Tc00.1047053508693.20 DNA topoisomerase I, Trypanosoma cruzi

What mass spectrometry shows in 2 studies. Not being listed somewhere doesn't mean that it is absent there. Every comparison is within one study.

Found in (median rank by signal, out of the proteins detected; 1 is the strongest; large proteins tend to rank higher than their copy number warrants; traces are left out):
* epimastigotes | no. 1000 of 7500 (1 study)
* cultured cells (Trypanosoma cruzi with Rattus norvegicus) | no. 740 of 3100 (1 study)
* cultured cells | no. 1200 of 3200 (1 study)
* amastigotes | no. 2300 of 4700 (1 study)

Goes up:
* Trypanosoma cruzi Sylvio X10 amastigotes purified from infected H9-C2 cardiomyocyte cultures vs Trypanosoma cruzi Sylvio X10 epimastigotes from axenic culture; amastigotes vs epimastigotes: 2× (n=4)
* Trypanosoma cruzi Sylvio X10 cell culture-derived trypomastigotes from infected H9-C2 cardiomyocyte cultures vs Trypanosoma cruzi Sylvio X10 epimastigotes from axenic culture; cell-derived trypomastigotes vs epimastigotes: 1.8× (n=4)